## Saccharomyces cerevisiae K(+)/H(+) antiporter 1 (KHA1)

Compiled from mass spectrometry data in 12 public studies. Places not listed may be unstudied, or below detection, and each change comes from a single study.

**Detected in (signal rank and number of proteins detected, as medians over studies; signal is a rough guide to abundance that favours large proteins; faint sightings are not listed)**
  cultured cells | rank 1900 of 4200 (7 studies, 480 to 2800)

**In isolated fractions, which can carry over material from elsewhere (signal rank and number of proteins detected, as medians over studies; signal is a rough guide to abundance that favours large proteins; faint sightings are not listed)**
  cultured cells, ER membranes, Elo3 immunoisolation | rank 600 of 2100 (1 study)
  cultured cells, ER membranes, Rtn1 immunoisolation | rank 670 of 2300 (1 study)

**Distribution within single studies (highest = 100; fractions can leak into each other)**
  fractions of cultured cells: ER membranes, Rtn1 immunoisolation 100, carbonate-washed membranes 26, crude membranes 11, whole 5

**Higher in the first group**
  wild-type Saccharomyces cerevisiae cells grown in SCD medium | tunicamycin (4 h) vs untreated | 2.6x (n=4)
  wild-type Saccharomyces cerevisiae cells grown in SCD medium | tunicamycin (2 h) vs untreated | 2x (n=4)
  wild-type Saccharomyces cerevisiae cells grown in SCD medium | rpn4 deletion vs wild type, both untreated | 1.8x (n=4)
  diploid SK1 budding yeast cells | 10 h vs 0 h in sporulation medium | 2.1x (n=3)
  vacuoles isolated from Saccharomyces cerevisiae cells | vps1 deletion vs wild type | 2.3x (n=3)

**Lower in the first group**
  clarified lysate of Saccharomyces cerevisiae BY4742 cells from log-phase culture | desiccated and rehydrated soluble fraction vs total lysate | 1.9x (n=3)

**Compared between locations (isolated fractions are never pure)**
  Saccharomyces cerevisiae cells expressing Elo3 bait grown in SCD complete medium | Elo3-isolated ER membranes vs whole cell lysate | 16x higher (n=3)
  Saccharomyces cerevisiae cells expressing Rtn1 bait grown in SCD complete medium | Rtn1-isolated ER membranes vs whole cell lysate | 14x higher (n=3)